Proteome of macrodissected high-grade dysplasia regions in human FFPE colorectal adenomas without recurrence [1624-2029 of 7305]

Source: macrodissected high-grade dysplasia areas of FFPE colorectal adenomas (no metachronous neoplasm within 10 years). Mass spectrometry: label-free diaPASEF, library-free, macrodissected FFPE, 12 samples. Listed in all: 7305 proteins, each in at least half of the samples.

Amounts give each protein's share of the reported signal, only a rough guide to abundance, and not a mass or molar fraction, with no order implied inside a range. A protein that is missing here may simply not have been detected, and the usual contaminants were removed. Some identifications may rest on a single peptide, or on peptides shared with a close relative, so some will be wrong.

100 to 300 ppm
gene_name,protein_name
AASDHPPT,L-aminoadipate-semialdehyde dehydrogenase-phosphopantetheinyl transferase
ABCF1,ATP-binding cassette sub-family F member 1
ABI1,Abl interactor 1
ACAD8,"Isobutyryl-CoA dehydrogenase, mitochondrial"
ADO,2-aminoethanethiol dioxygenase
AEBP1,Adipocyte enhancer-binding protein 1
AMPD2,AMP deaminase 2
ANXA13,Annexin A13
AOC3,Amine oxidase [copper-containing] 3
AP1B1,AP-1 complex subunit beta-1
AP2S1,AP-2 complex subunit sigma
APOO,MICOS complex subunit MIC26
APPL2,DCC-interacting protein 13-beta
ARL1,ADP-ribosylation factor-like protein 1
ARL8B,ADP-ribosylation factor-like protein 8B
ARSL,Arylsulfatase L
ATP2B1,Plasma membrane calcium-transporting ATPase 1
ATP6V1G1,V-type proton ATPase subunit G 1
BAIAP2L1,BAR/IMD domain-containing adapter protein 2-like 1
BSDC1,BSD domain-containing protein 1
C1QC,Complement C1q subcomponent subunit C
CAPN5,Calpain-5
CARS2,"Probable cysteine--tRNA ligase, mitochondrial"
CBR4,3-oxoacyl-[acyl-carrier-protein] reductase
CBX3,Chromobox protein homolog 3
CCS,Copper chaperone for superoxide dismutase
CDK11B,Cyclin-dependent kinase 11B
CGN,Cingulin
CIAO2B,Cytosolic iron-sulfur assembly component 2B
CLNS1A,Methylosome subunit pICln
CLPP,"ATP-dependent Clp protease proteolytic subunit, mitochondrial"
CMTR1,Cap-specific mRNA (nucleoside-2'-O-)-methyltransferase 1
COASY,Bifunctional coenzyme A synthase
COG5,Conserved oligomeric Golgi complex subunit 5
COG7,Conserved oligomeric Golgi complex subunit 7
COL14A1,Collagen alpha-1(XIV) chain
CPOX,"Oxygen-dependent coproporphyrinogen-III oxidase, mitochondrial"
CPSF1,Cleavage and polyadenylation specificity factor subunit 1
CPSF6,Cleavage and polyadenylation specificity factor subunit 6
CRNKL1,Crooked neck-like protein 1
CYP51A1,Lanosterol 14-alpha demethylase
DERL1,Derlin-1
DNAJB11,DnaJ homolog subfamily B member 11
DNAJC10,DnaJ homolog subfamily C member 10
DNAJC3,DnaJ homolog subfamily C member 3
DNPH1,5-hydroxymethyl-dUMP N-hydrolase
DPYSL3,Dihydropyrimidinase-related protein 3
DYNC1LI2,Cytoplasmic dynein 1 light intermediate chain 2
EDC4,Enhancer of mRNA-decapping protein 4
EEF1B2,Elongation factor 1-beta
EIF2A,Eukaryotic translation initiation factor 2A
EIF2B1,Translation initiation factor eIF2B subunit alpha
EIF2B3,Translation initiation factor eIF2B subunit gamma
EIF4A2,Eukaryotic initiation factor 4A-II
EIF4EBP1,Eukaryotic translation initiation factor 4E-binding protein 1
ELF1,ETS-related transcription factor Elf-1
ELP2,Elongator complex protein 2
EMC1,ER membrane protein complex subunit 1
EMC6,ER membrane protein complex subunit 6
EMC8,ER membrane protein complex subunit 8
ENDOG,"Endonuclease G, mitochondrial"
EPS15,Epidermal growth factor receptor substrate 15
ERLIN1,Erlin-1
EWSR1,RNA-binding protein EWS
FAHD1,"Oxaloacetate tautomerase FAHD1, mitochondrial"
FAU,Ubiquitin-like FUBI-ribosomal protein eS30 fusion protein
FHL2,Four and a half LIM domains protein 2
GAA,Lysosomal alpha-glucosidase
GAK,Cyclin-G-associated kinase
GALNT7,N-acetylgalactosaminyltransferase 7
GAR1,H/ACA ribonucleoprotein complex subunit 1
GLIPR2,Golgi-associated plant pathogenesis-related protein 1
GOLIM4,Golgi integral membrane protein 4
GOLM1,Golgi membrane protein 1
GSDMB,Gasdermin-B
GSKIP,GSK3B-interacting protein
H6PD,GDH/6PGL endoplasmic bifunctional protein
HAGH,"Hydroxyacylglutathione hydrolase, mitochondrial"
HINT2,Adenosine 5'-monophosphoramidase HINT2
HM13,Signal peptide peptidase
HSD17B12,Very-long-chain 3-oxoacyl-CoA reductase
ICAM3,Intercellular adhesion molecule 3
IDE,Insulin-degrading enzyme
IGKV4-1,Immunoglobulin kappa variable 4-1
ITGA1,Integrin alpha-1
KCTD14,BTB/POZ domain-containing protein KCTD14
LACTB,"Serine beta-lactamase-like protein LACTB, mitochondrial"
LAMB2,Laminin subunit beta-2
LGALS9B/LGALS9C,Galectin-9B
LSM2,U6 snRNA-associated Sm-like protein LSm2
LUC7L3,Luc7-like protein 3
LYN,Tyrosine-protein kinase Lyn
MAP2K2,Dual specificity mitogen-activated protein kinase kinase 2
MCM2,DNA replication licensing factor MCM2
MCM4,DNA replication licensing factor MCM4
MEPCE,7SK snRNA methylphosphate capping enzyme
MFAP1,Microfibrillar-associated protein 1
MIEN1,Migration and invasion enhancer 1
MRPL18,Large ribosomal subunit protein uL18m
MRPL39,Large ribosomal subunit protein mL39
MRPL53,Large ribosomal subunit protein mL53
MRPS28,Small ribosomal subunit protein bS1m
MTX1,Metaxin-1
MYBBP1A,Myb-binding protein 1A
MYCL/MYCLP1,Protein L-Myc
MYH1,Myosin-1
MYO18A,Unconventional myosin-XVIIIa
NBR1,Next to BRCA1 gene 1 protein
NCOA5,Nuclear receptor coactivator 5
NDUFAF3,NADH dehydrogenase [ubiquinone] 1 alpha subcomplex assembly factor 3
NELFB,Negative elongation factor B
NUP160,Nuclear pore complex protein Nup160
NUP205,Nuclear pore complex protein Nup205
NUP35,Nucleoporin NUP35
OCLN,Occludin
OSBP,Oxysterol-binding protein 1
OTULINL,Inactive ubiquitin thioesterase OTULINL
PAPSS2,Bifunctional 3'-phosphoadenosine 5'-phosphosulfate synthase 2
PES1,Pescadillo homolog
PFKP,"ATP-dependent 6-phosphofructokinase, platelet type"
PIK3CB,"Phosphatidylinositol 4,5-bisphosphate 3-kinase catalytic subunit beta isoform"
PLG,Plasminogen
PLPBP,Pyridoxal phosphate homeostasis protein
PLS3,Plastin-3
POLDIP2,Polymerase delta-interacting protein 2
POLR2B,DNA-directed RNA polymerase II subunit RPB2
PPIL1,Peptidyl-prolyl cis-trans isomerase-like 1
PPP1R1B,Protein phosphatase 1 regulatory subunit 1B
PPP2R2A,Serine/threonine-protein phosphatase 2A 55 kDa regulatory subunit B alpha isoform
PPP4C,Serine/threonine-protein phosphatase 4 catalytic subunit
PRAF2,PRA1 family protein 2
PRPF31,U4/U6 small nuclear ribonucleoprotein Prp31
PSMD1,26S proteasome non-ATPase regulatory subunit 1
PSMD14,26S proteasome non-ATPase regulatory subunit 14
PTGES3,Prostaglandin E synthase 3
PTGR1,Prostaglandin reductase 1
PTPN11,Tyrosine-protein phosphatase non-receptor type 11
PTPN23,Tyrosine-protein phosphatase non-receptor type 23
QDPR,Dihydropteridine reductase
QPRT,Nicotinate-nucleotide pyrophosphorylase [carboxylating]
RAB1B,Ras-related protein Rab-1B
RABGGTA,Geranylgeranyl transferase type-2 subunit alpha
RABIF,Guanine nucleotide exchange factor MSS4
RANGAP1,Ran GTPase-activating protein 1
RBM17,Splicing factor 45
RBM4B,RNA-binding protein 4B
RIC8A,Chaperone Ric-8A
RO60,RNA-binding protein RO60
RPL10,Large ribosomal subunit protein uL16
RPS5,Small ribosomal subunit protein uS7
RPS7,Small ribosomal subunit protein eS7
RPS8,Small ribosomal subunit protein eS8
RRP12,RRP12-like protein
RTRAF,"RNA transcription, translation and transport factor protein"
SACM1L,Phosphatidylinositol-3-phosphatase SAC1
SEC13,Protein SEC13 homolog
SEL1L,Protein sel-1 homolog 1
SERBP1,SERPINE1 mRNA-binding protein 1
SIPA1,Signal-induced proliferation-associated protein 1
SLC25A12,"Electrogenic aspartate/glutamate antiporter SLC25A12, mitochondrial"
SLC30A9,"Proton-coupled zinc antiporter SLC30A9, mitochondrial"
SMS,Spermine synthase
SNX1,Sorting nexin-1
SNX12,Sorting nexin-12
SNX5,Sorting nexin-5
SPINT1,Kunitz-type protease inhibitor 1
STAU1,Double-stranded RNA-binding protein Staufen homolog 1
SYNGR2,Synaptogyrin-2
TACC1,Transforming acidic coiled-coil-containing protein 1
TARS2,"Threonine--tRNA ligase, mitochondrial"
TBC1D15,TBC1 domain family member 15
TBCB,Tubulin-folding cofactor B
TCEA1,Transcription elongation factor A protein 1
TICAM2,TIR domain-containing adapter molecule 2
TMEM126A,Transmembrane protein 126A
TMX4,Thioredoxin-related transmembrane protein 4
TNS3,Tensin-3
TOLLIP,Toll-interacting protein
TOM1L2,TOM1-like protein 2
TOMM34,Mitochondrial import receptor subunit TOM34
TOP2B,DNA topoisomerase 2-beta
TOR1AIP1,Torsin-1A-interacting protein 1
TRA2A,Transformer-2 protein homolog alpha
TRIM25,E3 ubiquitin/ISG15 ligase TRIM25
TSN,Translin
TXNDC12,Thioredoxin domain-containing protein 12
UBA2,SUMO-activating enzyme subunit 2
UBA6,Ubiquitin-like modifier-activating enzyme 6
UFC1,Ubiquitin-fold modifier-conjugating enzyme 1
UGT1A10,UDP-glucuronosyltransferase 1A10
USP10,Ubiquitin carboxyl-terminal hydrolase 10
USP7,Ubiquitin carboxyl-terminal hydrolase 7
UTP3,Something about silencing protein 10
VPS13C,Intermembrane lipid transfer protein VPS13C
VPS18,Vacuolar protein sorting-associated protein 18 homolog
VPS25,Vacuolar protein-sorting-associated protein 25
VPS26B,Vacuolar protein sorting-associated protein 26B
VPS36,Vacuolar protein-sorting-associated protein 36
VPS4A,Vacuolar protein sorting-associated protein 4A
VTI1A,Vesicle transport through interaction with t-SNAREs homolog 1A
VWA8,von Willebrand factor A domain-containing protein 8
YBX3,Y-box-binding protein 3
YES1,Tyrosine-protein kinase Yes
YKT6,Synaptobrevin homolog YKT6
ZC3H15,Zinc finger CCCH domain-containing protein 15
ZC3HAV1,Zinc finger CCCH-type antiviral protein 1
ZNF326,DBIRD complex subunit ZNF326

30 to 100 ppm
gene,description
ABCB7,"Iron-sulfur clusters transporter ABCB7, mitochondrial"
ABCE1,ATP-binding cassette sub-family E member 1
ACAT2,"Acetyl-CoA acetyltransferase, cytosolic"
ACSF2,"Medium-chain acyl-CoA ligase ACSF2, mitochondrial"
ADPRS,ADP-ribosylhydrolase ARH3
ADSL,Adenylosuccinate lyase
AGMAT,"Guanidino acid hydrolase, mitochondrial"
AGPAT5,1-acyl-sn-glycerol-3-phosphate acyltransferase epsilon
AIP,AH receptor-interacting protein
ALDH3A2,Aldehyde dehydrogenase family 3 member A2
ALG1,Chitobiosyldiphosphodolichol beta-mannosyltransferase
ANKFY1,Rabankyrin-5
ANP32A,Acidic leucine-rich nuclear phosphoprotein 32 family member A
APOBR,Apolipoprotein B receptor
AQR,RNA helicase aquarius
ARRB1,Beta-arrestin-1
ASPH,Aspartyl/asparaginyl beta-hydroxylase
ATP2A3,Sarcoplasmic/endoplasmic reticulum calcium ATPase 3
ATP5PF,"ATP synthase peripheral stalk subunit F6, mitochondrial"
ATP9A,Probable phospholipid-transporting ATPase IIA
BLOC1S3,Biogenesis of lysosome-related organelles complex 1 subunit 3
BZW1,eIF5-mimic protein 2
C11orf68,UPF0696 protein C11orf68
C8orf33,UPF0488 protein C8orf33
CAVIN3,Caveolae-associated protein 3
CCDC22,Coiled-coil domain-containing protein 22
CCDC51,Mitochondrial potassium channel
CCDC9,Coiled-coil domain-containing protein 9
CD63,CD63 antigen
CDKN2AIP,CDKN2A-interacting protein
CHLSN,Protein cholesin
CHMP4A,Charged multivesicular body protein 4a
CMAS,N-acylneuraminate cytidylyltransferase
CNOT1,CCR4-NOT transcription complex subunit 1
COPS3,COP9 signalosome complex subunit 3
COX7A2L,"Cytochrome c oxidase subunit 7A2-like, mitochondrial"
CRYBG1,Beta/gamma crystallin domain-containing protein 1
CSNK1A1,Casein kinase I isoform alpha
CUL1,Cullin-1
DBN1,Drebrin
DCTN1,Dynactin subunit 1
DDX46,Probable ATP-dependent RNA helicase DDX46
DDX54,ATP-dependent RNA helicase DDX54
DDX6,Probable ATP-dependent RNA helicase DDX6
DIAPH1,Protein diaphanous homolog 1
DLG1,Disks large homolog 1
DMAC2L,"ATP synthase subunit s, mitochondrial"
DNAJA1,DnaJ homolog subfamily A member 1
DNAJA3,"DnaJ homolog subfamily A member 3, mitochondrial"
DNAJB1,DnaJ homolog subfamily B member 1
DUT,"Deoxyuridine 5'-triphosphate nucleotidohydrolase, mitochondrial"
EBNA1BP2,Probable rRNA-processing protein EBP2
EEF1E1,Eukaryotic translation elongation factor 1 epsilon-1
EHD1,EH domain-containing protein 1
EIF5,Eukaryotic translation initiation factor 5
EIF5B,Eukaryotic translation initiation factor 5B
ELOC,Elongin-C
ELP1,Elongator complex protein 1
EMC2,ER membrane protein complex subunit 2
EML5,Echinoderm microtubule-associated protein-like 5
ENDOD1,Endonuclease domain-containing 1 protein
EPN1,Epsin-1
ERGIC3,Endoplasmic reticulum-Golgi intermediate compartment protein 3
FAF1,FAS-associated factor 1
FAM120A,Constitutive coactivator of PPAR-gamma-like protein 1
FAM136A,Protein FAM136A
FARP1,"FERM, ARHGEF and pleckstrin domain-containing protein 1"
GATAD2B,Transcriptional repressor p66-beta
GBF1,Golgi-specific brefeldin A-resistance guanine nucleotide exchange factor 1
GIMAP4,GTPase IMAP family member 4
GLB1,Beta-galactosidase
GMPPB,Mannose-1-phosphate guanylyltransferase catalytic subunit beta
GNE,Bifunctional UDP-N-acetylglucosamine 2-epimerase/N-acetylmannosamine kinase
GNL3,Guanine nucleotide-binding protein-like 3
GNPDA1,Glucosamine-6-phosphate deaminase 1
GRSF1,G-rich sequence factor 1
GSDMD,Gasdermin-D
GTF3C2,General transcription factor 3C polypeptide 2
HAS1,Hyaluronan synthase 1
HCFC1,Host cell factor 1
HEATR1,HEAT repeat-containing protein 1
HEBP1,Heme-binding protein 1
HEBP2,Heme-binding protein 2
HID1,Protein HID1
HTATIP2,Protein HTATIP2
IDH3B,"Isocitrate dehydrogenase [NAD] subunit beta, mitochondrial"
IFI35,Interferon-induced 35 kDa protein
IGF2R,Cation-independent mannose-6-phosphate receptor
IGKV3D-15,Immunoglobulin kappa variable 3D-15
INPP5D,"Phosphatidylinositol 3,4,5-trisphosphate 5-phosphatase 1"
IPO5,Importin-5
IQCA1,Dynein regulatory complex protein 11
IRF2BP2,Interferon regulatory factor 2-binding protein 2
IRF3,Interferon regulatory factor 3
ISLR,Immunoglobulin superfamily containing leucine-rich repeat protein
ITGA3,Integrin alpha-3
ITGAV,Integrin alpha-V
ITPR3,"Inositol 1,4,5-trisphosphate-gated calcium channel ITPR3"
KMT2C,Histone-lysine N-methyltransferase 2C
KPNA2,Importin subunit alpha-1
LAMA5,Laminin subunit alpha-5
LANCL1,Glutathione S-transferase LANCL1
LRG1,Leucine-rich alpha-2-glycoprotein
LRRC57,Leucine-rich repeat-containing protein 57
LYPLA2,Acyl-protein thioesterase 2
MAPK13,Mitogen-activated protein kinase 13
MIPEP,Mitochondrial intermediate peptidase
MMUT,"Methylmalonyl-CoA mutase, mitochondrial"
MRPL10,Large ribosomal subunit protein uL10m
MRPL15,Large ribosomal subunit protein uL15m
MTA2,Metastasis-associated protein MTA2
MTX2,Metaxin-2
MUC13,Mucin-13
NAE1,NEDD8-activating enzyme E1 regulatory subunit
NDUFB1,NADH dehydrogenase [ubiquinone] 1 beta subcomplex subunit 1
NDUFB11,"NADH dehydrogenase [ubiquinone] 1 beta subcomplex subunit 11, mitochondrial"
NDUFB9,NADH dehydrogenase [ubiquinone] 1 beta subcomplex subunit 9
NEDD8,Ubiquitin-like protein NEDD8
NT5C,"5'(3')-deoxyribonucleotidase, cytosolic type"
NUDT4,Diphosphoinositol polyphosphate phosphohydrolase 2
OAS3,2'-5'-oligoadenylate synthase 3
OXA1L,Mitochondrial inner membrane protein OXA1L
PARVA,Alpha-parvin
PBDC1,Protein PBDC1
PBXIP1,Pre-B-cell leukemia transcription factor-interacting protein 1
PC,"Pyruvate carboxylase, mitochondrial"
PCYT2,Ethanolamine-phosphate cytidylyltransferase
PDF,"Peptide deformylase, mitochondrial"
PFKM,"ATP-dependent 6-phosphofructokinase, muscle type"
PHPT1,14 kDa phosphohistidine phosphatase
PIN4,Peptidyl-prolyl cis-trans isomerase NIMA-interacting 4
PKN2,Serine/threonine-protein kinase N2
PMVK,Phosphomevalonate kinase
PNPO,Pyridoxine-5'-phosphate oxidase
POLDIP3,Polymerase delta-interacting protein 3
POSTN,Periostin
PPAT,Amidophosphoribosyltransferase
PPIF,"Peptidyl-prolyl cis-trans isomerase F, mitochondrial"
PPIH,Peptidyl-prolyl cis-trans isomerase H
PPOX,Protoporphyrinogen oxidase
PPP1R14B,Protein phosphatase 1 regulatory subunit 14B
PPP6C,Serine/threonine-protein phosphatase 6 catalytic subunit
PRKAR1A,cAMP-dependent protein kinase type I-alpha regulatory subunit
PRPF19,Pre-mRNA-processing factor 19
PRPF6,Pre-mRNA-processing factor 6
PRTN3,Myeloblastin
PSMB7,Proteasome subunit beta type-7
PSMD8,26S proteasome non-ATPase regulatory subunit 8
PSMG1,Proteasome assembly chaperone 1
PTCD3,Small ribosomal subunit protein mS39
PTK7,Inactive tyrosine-protein kinase 7
PTPRK,Receptor-type tyrosine-protein phosphatase kappa
QTRT1,Queuine tRNA-ribosyltransferase catalytic subunit 1
RAB8A,Ras-related protein Rab-8A
RNF213,E3 ubiquitin-protein ligase RNF213
RPS11,Small ribosomal subunit protein uS17
RRM2,Ribonucleoside-diphosphate reductase subunit M2
RRP9,U3 small nucleolar RNA-interacting protein 2
RWDD1,RWD domain-containing protein 1
SCAMP1,Secretory carrier-associated membrane protein 1
SH3BP1,SH3 domain-binding protein 1
SLC39A11,Zinc transporter ZIP11
SNRPA,U1 small nuclear ribonucleoprotein A
SNX6,Sorting nexin-6
SPAG9,C-Jun-amino-terminal kinase-interacting protein 4
SPTLC1,Serine palmitoyltransferase 1
SRP68,Signal recognition particle subunit SRP68
STK24,Serine/threonine-protein kinase 24
SUMF2,Inactive C-alpha-formylglycine-generating enzyme 2
SUMO2,Small ubiquitin-related modifier 2
SYNE2,Nesprin-2
TBL3,Transducin beta-like protein 3
TDRD10,Tudor domain-containing protein 10
TECR,Very-long-chain enoyl-CoA reductase
TEX264,Testis-expressed protein 264
THEM6,Protein THEM6
TIMM44,Mitochondrial import inner membrane translocase subunit TIM44
TMED10,Transmembrane emp24 domain-containing protein 10
TMEM30B,Cell cycle control protein 50B
TOMM22,Mitochondrial import receptor subunit TOM22 homolog
TOMM40,Mitochondrial import receptor subunit TOM40 homolog
TRIOBP,TRIO and F-actin-binding protein
TUBGCP3,Gamma-tubulin complex component 3
UBA3,NEDD8-activating enzyme E1 catalytic subunit
UBE2L3,Ubiquitin-conjugating enzyme E2 L3
UBL4A,Ubiquitin-like protein 4A
UFD1,Ubiquitin recognition factor in ER-associated degradation protein 1
UTP18,U3 small nucleolar RNA-associated protein 18 homolog
VAC14,Protein VAC14 homolog
VCAN,Versican core protein
VPS33A,Vacuolar protein sorting-associated protein 33A
VTA1,Vacuolar protein sorting-associated protein VTA1 homolog
VTI1B,Vesicle transport through interaction with t-SNAREs homolog 1B
VWA1,von Willebrand factor A domain-containing protein 1
WBP2,WW domain-binding protein 2
XPNPEP1,Xaa-Pro aminopeptidase 1
XPO7,Exportin-7
ZCCHC8,Zinc finger CCHC domain-containing protein 8
ZNF185,Zinc finger protein 185